acoA (Acetoin dehydrogenase E1 component (TPP-dependent alpha subunit)) in Clostridioides difficile [Q18CB6]

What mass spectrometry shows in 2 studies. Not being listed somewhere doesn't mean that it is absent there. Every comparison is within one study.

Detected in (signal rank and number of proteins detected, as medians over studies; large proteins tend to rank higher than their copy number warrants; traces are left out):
cultured cells (Clostridioides difficile with Agathobacter rectalis); no. 1100 of 1700 (1 study)
cultured cells; no. 1100 of 1900 (1 study)

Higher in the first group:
co-culture with Bifidobacterium longum (separated by transwell membrane, 10 h) vs monoculture — Clostridioides difficile ATCC 9689 cells grown in RCM medium in a transwell bottom chamber — 1.7× (n=4)